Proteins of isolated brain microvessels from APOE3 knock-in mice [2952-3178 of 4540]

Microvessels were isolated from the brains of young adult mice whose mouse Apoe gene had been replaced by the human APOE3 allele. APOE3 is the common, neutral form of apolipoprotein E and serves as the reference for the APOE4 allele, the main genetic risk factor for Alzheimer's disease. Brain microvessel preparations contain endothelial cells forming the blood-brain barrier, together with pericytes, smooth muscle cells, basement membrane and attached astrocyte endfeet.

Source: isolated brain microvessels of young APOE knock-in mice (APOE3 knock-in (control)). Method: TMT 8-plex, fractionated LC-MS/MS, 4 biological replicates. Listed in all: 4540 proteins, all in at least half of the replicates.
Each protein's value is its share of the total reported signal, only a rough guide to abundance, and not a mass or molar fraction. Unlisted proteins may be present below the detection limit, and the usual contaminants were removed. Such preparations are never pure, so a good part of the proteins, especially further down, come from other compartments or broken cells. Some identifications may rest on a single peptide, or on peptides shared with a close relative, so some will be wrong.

Rank	Gene	Name	Share (ppm)	Annotated in
2952	Pml	Protein PML	65	nucleus and nucleoplasm
2953	Tubgcp3	Gamma-tubulin complex component 3	65	cytoplasm and cytoskeleton
2954	Herc4	Probable E3 ubiquitin-protein ligase HERC4	65	cytoplasm and cytosol
2955	Papln	Papilin	65	secreted
2956	Kat8	Histone acetyltransferase KAT8	65	nucleus and chromosome
2957	Slc39a8	Metal cation symporter ZIP8	65	cell membrane and apical cell membrane
2958	Mlycd	Malonyl-CoA decarboxylase, mitochondrial	65	cytoplasm and mitochondrion
2959	Gpx4	Phospholipid hydroperoxide glutathione peroxidase GPX4	65	mitochondrion and cytoplasm
2960	Washc3	WASH complex subunit 3	65	
2961	Lrch1	Leucine-rich repeat and calponin homology domain-containing protein 1	65	cytoplasm
2962	Mrps15	Small ribosomal subunit protein uS15m	65	mitochondrion
2963	Tnr	Tenascin-R	64	secreted and extracellular space
2964	Ube3c	Ubiquitin-protein ligase E3C	64	
2965	Pabpc4	Polyadenylate-binding protein	64	
2966	Rhpn2	Rhophilin-2	64	cytoplasm and perinuclear region
2967	Psmb8	Proteasome subunit beta type-8	64	cytoplasm and nucleus
2968	Csrp2	Cysteine and glycine-rich protein 2	64	nucleus
2969	Emc4	ER membrane protein complex subunit 4	64	endoplasmic reticulum
2970	Aco1	Cytoplasmic aconitate hydratase	64	cytoplasm and cytosol
2971	Wdr82	WD repeat-containing protein 82	64	nucleus and chromosome
2972	Sec11c	Signal peptidase complex catalytic subunit SEC11C	64	endoplasmic reticulum
2973	Inpp5k	Inositol polyphosphate 5-phosphatase K	64	endoplasmic reticulum and cytoplasm
2974	Cox14	Cytochrome c oxidase assembly protein COX14	64	mitochondrion
2975	Wdr6	tRNA (34-2'-O)-methyltransferase regulator WDR6	64	cytoplasm
2976	Hagh	Hydroxyacylglutathione hydrolase, mitochondrial	64	mitochondrion and cytoplasm
2977	Pef1	Peflin	64	cytoplasm and endoplasmic reticulum
2978	1110004F10Rik	MCG7316, isoform CRA_b	64	
2979	Ctdspl2	CTD small phosphatase-like protein 2	64	
2980	Sp3	Transcription factor Sp3	64	nucleus and pml body
2981	Nr2c2	Nuclear receptor subfamily 2 group C member 2	64	nucleus
2982	Zfx	Zinc finger X-chromosomal protein	64	nucleus
2983	Cst3	Cystatin-C	64	secreted
2984	Mrps27	Small ribosomal subunit protein mS27	64	cytoplasm and mitochondrion
2985	Papss1	Bifunctional 3'-phosphoadenosine 5'-phosphosulfate synthase 1	64	
2986	Slc12a6	Solute carrier family 12 member 6	64	cell membrane and basolateral cell membrane
2987	Pals1	Protein PALS1	64	Golgi and cell membrane
2988	Clptm1	Putative lipid scramblase CLPTM1	64	membrane
2989	Cpq	Carboxypeptidase Q	64	endoplasmic reticulum and Golgi
2990	Ubqln2	Ubiquilin-2	64	cytoplasm and nucleus
2991	Mief1	Mitochondrial dynamics protein MID51	64	mitochondrion
2992	Actn2	Alpha-actinin-2	64	cytoplasm and myofibril
2993	Cox7a1	Cytochrome c oxidase subunit 7A1, mitochondrial	64	mitochondrion
2994	Cpm	Carboxypeptidase M	64	cell membrane
2995	Cnot11	CCR4-NOT transcription complex subunit 11	64	cytoplasm and nucleus
2996	Fam76a	Protein FAM76A	64	
2997	Spr	Sepiapterin reductase	64	cytoplasm
2998	Ptprk	Ptprk protein	64	
2999	Tmed1	Transmembrane emp24 domain-containing protein 1	63	cell membrane and endoplasmic reticulum
3000	Eif2s3x	Eukaryotic translation initiation factor 2 subunit 3, X-linked	63	cytoplasm and cytosol
3001	Ikbkb	Inhibitor of nuclear factor kappa-B kinase subunit beta	63	cytoplasm and nucleus
3002	Wdr33	pre-mRNA 3' end processing protein WDR33	63	nucleus
3003	Mblac2	Acyl-coenzyme A thioesterase MBLAC2	63	endoplasmic reticulum and cell membrane
3004	Plpp3	Phospholipid phosphatase 3	63	cell membrane and basolateral cell membrane
3005	Sco2	Protein SCO2 homolog, mitochondrial	63	mitochondrion
3006	Snx8	Sorting nexin-8	63	early endosome membrane
3007	Commd9	COMM domain-containing protein 9	63	nucleus and cytoplasmic vesicle
3008	Adcy6	Adenylate cyclase	63	
3009	Emc8	ER membrane protein complex subunit 8	63	endoplasmic reticulum
3010	Mau2	MAU2 chromatid cohesion factor homolog	63	nucleus and nucleoplasm
3011	Mertk	Tyrosine-protein kinase Mer	63	cell membrane
3012	Cep290	Centrosomal protein of 290 kDa	63	cytoplasm and cytoskeleton
3013	Metap1	Methionine aminopeptidase 1	63	cytoplasm
3014	Tnfaip8	Tumor necrosis factor alpha-induced protein 8	63	cytoplasm
3015	Synrg	Synergin gamma	62	cytoplasm and cytosol
3016	Med14	Mediator of RNA polymerase II transcription subunit 14	62	nucleus
3017	Odr4	Protein odr-4 homolog	62	membrane
3018	Gnl1	Guanine nucleotide-binding protein-like 1	62	
3019	Larp4	La-related protein 4	62	cytoplasm and stress granule
3020	Ahctf1	Protein ELYS	62	chromosome and centromere
3021	B230219D22Rik	UPF0461 protein C5orf24 homolog	62	
3022	Ctcf	Transcriptional repressor CTCF	62	nucleus and nucleoplasm
3023	Gtf2f2	General transcription factor IIF subunit 2	62	nucleus
3024	Rbm42	RNA-binding protein 42	62	nucleus and cytoplasm
3025	Rap2b	Ras-related protein Rap-2b	62	recycling endosome membrane
3026	Mfsd6	Major facilitator superfamily domain-containing protein 6	62	membrane
3027	Slc19a1	Reduced folate transporter	62	cell membrane and apical cell membrane
3028	Stk11ip	Serine/threonine-protein kinase 11-interacting protein	62	cytoplasm
3029	Pip4p1	Phosphatidylinositol-4,5-bisphosphate 4-phosphatase	62	
3030	Hsd17b8	(3R)-3-hydroxyacyl-CoA dehydrogenase	62	mitochondrion
3031	Ubl3	Ubiquitin-like protein 3	62	cell membrane
3032	Nmt1	Glycylpeptide N-tetradecanoyltransferase 1	62	cytoplasm and cytosol
3033	Cpsf6	Cleavage and polyadenylation specificity factor subunit 6	62	nucleus and nucleoplasm
3034	Rapgef2	Rap guanine nucleotide exchange factor 2	62	cytoplasm and perinuclear region
3035	Kpna6	Importin subunit alpha-7	62	cytoplasm
3036	Psmd14	26S proteasome non-ATPase regulatory subunit 14	62	
3037	Nfyc	Nuclear transcription factor Y subunit gamma	62	nucleus
3038	Mfsd10	Major facilitator superfamily domain-containing protein 10	61	nucleus and cell membrane
3039	Acp6	Lysophosphatidic acid phosphatase type 6	61	mitochondrion
3040	Ifngr1	Interferon gamma receptor 1	61	cell membrane
3041	Rabep2	Rab GTPase-binding effector protein 2	61	cytoplasm and early endosome
3042	Mrps26	Small ribosomal subunit protein mS26	61	mitochondrion
3043	Mrpl37	Large ribosomal subunit protein mL37	61	mitochondrion
3044	Rprd1b	Regulation of nuclear pre-mRNA domain-containing protein 1B	61	nucleus
3045	Exosc4	Exosome complex component RRP41	61	cytoplasm and nucleus
3046	Zmym3	Zinc finger MYM-type protein 3	61	nucleus
3047	Ppan	Suppressor of SWI4 1 homolog	61	nucleus and nucleolus
3048	Ubl4a	Ubiquitin-like protein 4A	61	cytoplasm and cytosol
3049	Son	Protein SON	61	nucleus
3050	Ppp2r5d	Serine/threonine-protein phosphatase 2A 56 kDa regulatory subunit	61	
3051	Aqr	RNA helicase aquarius	61	nucleus and nucleoplasm
3052	Ppp6r3	SAPS domain family, member 3, isoform CRA_c	61	
3053	Copz2	Coatomer subunit zeta-2	61	cytoplasm and cytosol
3054	Cyp39a1	24-hydroxycholesterol 7-alpha-hydroxylase	61	endoplasmic reticulum and microsome membrane
3055	Pars2	Probable proline--tRNA ligase, mitochondrial	60	mitochondrion
3056	Nrdc	Nardilysin	60	mitochondrion and cell projection
3057	Ap3s2	AP-3 complex subunit sigma-2	60	Golgi and cytoplasmic vesicle membrane
3058	L2hgdh	L-2-hydroxyglutarate dehydrogenase, mitochondrial	60	mitochondrion
3059	Hint1	Adenosine 5'-monophosphoramidase HINT1	60	cytoplasm and nucleus
3060	Cadm3	Cell adhesion molecule 3	60	cell membrane and cell junction
3061	Slc9a1	Sodium/hydrogen exchanger 1	60	cell membrane and basolateral cell membrane
3062	Map3k20	Mitogen-activated protein kinase kinase kinase 20	60	cytoplasm and nucleus
3063	Arhgdib	Rho GDP-dissociation inhibitor 2	60	cytoplasm and cytosol
3064	Pdia5	Protein disulfide-isomerase A5	60	endoplasmic reticulum
3065	Dpf2	Zinc finger protein ubi-d4	60	nucleus and cytoplasm
3066	Zhx3	Zinc fingers and homeoboxes protein 3	60	nucleus
3067	Tsc2	Tuberin	60	lysosome and cytoplasm
3068	Lsm6	U6 snRNA-associated Sm-like protein LSm6	60	cytoplasm and nucleus
3069	Col4a6	Collagen, type IV, alpha 6	60	
3070	Tgfb1	Transforming growth factor beta-1 proprotein	60	secreted and extracellular space
3071	Slc39a7	Zinc transporter SLC39A7	60	endoplasmic reticulum and Golgi
3072	Il17rd	Interleukin-17 receptor D	60	Golgi and cell membrane
3073	Agps	Alkyldihydroxyacetonephosphate synthase, peroxisomal	60	peroxisome
3074	Ush1g	pre-mRNA splicing regulator USH1G	60	cytoplasm and cytosol
3075	Plce1	1-phosphatidylinositol 4,5-bisphosphate phosphodiesterase epsilon-1	59	cytoplasm and cytosol
3076	Pwwp3a	PWWP domain-containing DNA repair factor 3A	59	nucleus
3077	Smpdl3a	Cyclic GMP-AMP phosphodiesterase SMPDL3A	59	secreted
3078	G3bp1	Ras GTPase-activating protein-binding protein 1	59	cytoplasm and cytosol
3079	Nt5c3a	Cytosolic 5'-nucleotidase 3A	59	cytoplasm
3080	Atxn2l	Ataxin-2-like protein	59	membrane and cytoplasm
3081	Nrgn	Neurogranin	59	cytoplasm and synapse
3082	Ptprd	Receptor-type tyrosine-protein phosphatase delta	59	membrane
3083	Cenpv	Centromere protein V	59	chromosome and centromere
3084	Ociad1	OCIA domain-containing protein 1	59	endosome
3085	Tmem41b	Transmembrane protein 41B	59	endoplasmic reticulum and endomembrane system
3086	Emd	Emerin	59	nucleus
3087	Syf2	Pre-mRNA-splicing factor SYF2	59	nucleus
3088	Atp6v1g1	V-type proton ATPase subunit G 1	59	apical cell membrane
3089	Chlsn	Cholesin	59	secreted
3090	Afap1l2	Actin filament-associated protein 1-like 2	59	cytoplasm
3091	Pcdhga8	MCG133388, isoform CRA_m	59	
3092	Ptprf	Receptor-type tyrosine-protein phosphatase F	59	membrane
3093	Adpgk	ADP-dependent glucokinase	59	
3094	Ttr	Transthyretin	59	secreted
3095	Hexim1	Protein HEXIM1	59	nucleus and cytoplasm
3096	Lmbrd1	Lysosomal cobalamin transport escort protein LMBD1	59	endoplasmic reticulum and lysosome
3097	Metap2	Methionine aminopeptidase 2	58	cytoplasm
3098	Sympk	Symplekin	58	cytoplasm and cytoskeleton
3099	Stx18	Syntaxin-18	58	endoplasmic reticulum and Golgi
3100	Cops5	COP9 signalosome complex subunit 5	58	cytoplasm and cytosol
3101	Uqcc1	Ubiquinol-cytochrome c reductase complex assembly factor 1	58	mitochondrion and cytoplasmic vesicle
3102	Ddx49	Probable ATP-dependent RNA helicase DDX49	58	nucleus and nucleolus
3103	Dcaf8	DDB1- and CUL4-associated factor 8	58	nucleus and cytoplasm
3104	Gphn	Gephyrin	58	
3105	Ccdc88a	Girdin	58	cell membrane and cytoplasm
3106	Uckl1	Uridine-cytidine kinase-like 1	58	cytoplasm and nucleus
3107	Bag5	BAG family molecular chaperone regulator 5	58	
3108	Ccdc124	Coiled-coil domain-containing protein 124	58	cytoplasm and cytoskeleton
3109	Cops4	COP9 signalosome complex subunit 4	58	cytoplasm and nucleus
3110	Abcb11	Bile salt export pump	58	apical cell membrane and recycling endosome membrane
3111	Mecom	MDS1 and EVI1 complex locus protein	58	
3112	Med30	Mediator of RNA polymerase II transcription subunit 30	58	nucleus
3113	Macrod1	ADP-ribose glycohydrolase MACROD1	58	nucleus
3114	Atp6v1f	V-type proton ATPase subunit F	58	cytoplasmic vesicle and secretory vesicle
3115	Ska1	SKA complex subunit 1	58	cytoplasm and cytoskeleton
3116	Max	Protein max	58	nucleus and cell projection
3117	Ssbp1	Single-stranded DNA binding protein 1	58	
3118	Dip2b	DIP2 disco-interacting protein 2 homolog B (Drosophila)	58	
3119	Fip1l1	Pre-mRNA 3'-end-processing factor FIP1	58	nucleus
3120	Ngef	Ephexin-1	58	cytoplasm and membrane
3121	Hsdl1	Inactive hydroxysteroid dehydrogenase-like protein 1	58	
3122	Cnot2	CCR4-NOT transcription complex subunit 2	58	cytoplasm and nucleus
3123	Ndufa2	NADH dehydrogenase [ubiquinone] 1 alpha subcomplex subunit 2	58	mitochondrion
3124	Glipr2	Golgi-associated plant pathogenesis-related protein 1	57	Golgi
3125	Mphosph8	M-phase phosphoprotein 8	57	nucleus and chromosome
3126	Aldh18a1	Delta-1-pyrroline-5-carboxylate synthase	57	mitochondrion
3127	Fhl1	Four and a half LIM domains protein 1	57	cytoplasm and nucleus
3128	Flad1	FAD synthase	57	cytoplasm
3129	Ctsk	Cathepsin K	57	lysosome and secreted
3130	Kcmf1	E3 ubiquitin-protein ligase KCMF1	57	cytoplasm and late endosome
3131	Slc25a32	Mitochondrial folate transporter/carrier	57	
3132	Cfh	Complement factor H	57	secreted
3133	Ppp1r7	Protein phosphatase 1 regulatory subunit 7	57	nucleus
3134	Hccs	Holocytochrome c-type synthase	57	mitochondrion and membrane
3135	Smg8	Nonsense-mediated mRNA decay factor SMG8	57	
3136	Psmb2	Proteasome subunit beta type-2	57	cytoplasm and nucleus
3137	Eif4a1	Eukaryotic initiation factor 4A-I	57	cytoplasm and perinuclear region
3138	Coro2b	Coronin-2B	57	cytoplasm and cytoskeleton
3139	Exosc6	Exosome complex component MTR3	57	cytoplasm and nucleus
3140	Ntm	Neurotrimin	57	cell membrane
3141	Zc3hav1	Zinc finger CCCH-type antiviral protein 1	56	cytoplasm and nucleus
3142	Sord	Sorbitol dehydrogenase	56	mitochondrion and cell projection
3143	Zc3h11a	Zinc finger CCCH domain-containing protein 11A	56	nucleus
3144	Hist1h2bp	Histone H2B type 1-P	56	nucleus and chromosome
3145	Tars3	Threonine--tRNA ligase 2, cytoplasmic	56	cytoplasm and nucleus
3146	Lrpap1	Alpha-2-macroglobulin receptor-associated protein	56	rough endoplasmic reticulum lumen and endoplasmic reticulum
3147	Dbn1	Drebrin	56	cytoplasm and cell projection
3148	Gpaa1	GPI-anchor transamidase component GPAA1	56	endoplasmic reticulum
3149	Ublcp1	Ubiquitin-like domain-containing CTD phosphatase 1	56	nucleus
3150	Gsdmd	Gasdermin-D	56	cytoplasm and cytosol
3151	Smap2	Stromal membrane-associated protein 2	56	cytoplasm
3152	Mrpl57	Large ribosomal subunit protein mL63	56	mitochondrion
3153	Mri1	Methylthioribose-1-phosphate isomerase	56	cytoplasm and nucleus
3154	Timm8b	Mitochondrial import inner membrane translocase subunit Tim8 B	56	mitochondrion
3155	Serinc1	Serine incorporator 1	56	endoplasmic reticulum
3156	Thnsl1	Threonine synthase-like 1	56	
3157	Eno2	Gamma-enolase	55	cytoplasm and cell membrane
3158	Uba6	Ubiquitin-like modifier-activating enzyme 6	55	
3159	Jag1	Protein jagged-1	55	membrane and cell membrane
3160	Tmem94	Transmembrane protein 94	55	endoplasmic reticulum
3161	Osbpl1a	Oxysterol-binding protein-related protein 1	55	late endosome
3162	Ccnh	Cyclin-H	55	nucleus
3163	Clcn3	H(+)/Cl(-) exchange transporter 3	55	cytoplasmic vesicle and secretory vesicle membrane
3164	Prmt5	Protein arginine N-methyltransferase 5	55	
3165	Cacybp	Calcyclin-binding protein	55	nucleus and cytoplasm
3166	Nemp1	Nuclear envelope integral membrane protein 1	55	nucleus
3167	Fam98b	Protein FAM98B	55	nucleus and cytoplasm
3168	Mthfs	5-formyltetrahydrofolate cyclo-ligase	55	cytoplasm
3169	Nmt2	Glycylpeptide N-tetradecanoyltransferase 2	55	cytoplasm and membrane
3170	Golm2	Protein GOLM2	55	membrane
3171	Gm49325	Small ubiquitin-related modifier 3	55	
3172	Mavs	Mitochondrial antiviral-signaling protein	55	mitochondrion and peroxisome
3173	Coro2a	Coronin	54	
3174	Pxdn	Peroxidasin homolog	54	secreted and extracellular space
3175	Gfod1	Glucose-fructose oxidoreductase domain-containing protein 1	54	secreted
3176	Mrps9	Small ribosomal subunit protein uS9m	54	mitochondrion
3177	Abhd3	Phospholipase ABHD3	54	
3178	Tnip2	TNFAIP3-interacting protein 2	54	cytoplasm